== Small ribosomal subunit protein uS12 (rpsL) in Streptococcus pneumoniae ==

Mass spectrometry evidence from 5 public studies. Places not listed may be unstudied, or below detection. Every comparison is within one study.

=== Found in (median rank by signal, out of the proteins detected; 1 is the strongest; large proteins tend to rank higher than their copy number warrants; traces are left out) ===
* cultured cells: no. 170 of 1100 (3 studies, 130 to 200)

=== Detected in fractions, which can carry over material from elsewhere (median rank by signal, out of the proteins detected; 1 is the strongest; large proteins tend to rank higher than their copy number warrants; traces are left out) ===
* cultured cells, cell surface: no. 22 of 150 (1 study)
* cultured cells, extracellular vesicles: no. 110 of 660 (1 study)